## Cyb5p (CYB5), Candida albicans

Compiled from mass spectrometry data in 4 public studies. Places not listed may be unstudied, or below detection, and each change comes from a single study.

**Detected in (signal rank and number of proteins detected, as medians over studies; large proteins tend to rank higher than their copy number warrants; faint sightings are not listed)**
- cultured cells [no. 920 of 3600 (3 studies, 140 to 1100)]
- bone marrow-derived macrophages (Mus musculus with Candida albicans) [no. 2200 of 9300 (1 study)]

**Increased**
- Candida albicans SC5314 cells | Lee medium vs YNB minimal medium | 2.1-fold (n=4)
- Candida albicans SC5314 cells | Spider medium vs YNB minimal medium | 3.3-fold (n=4)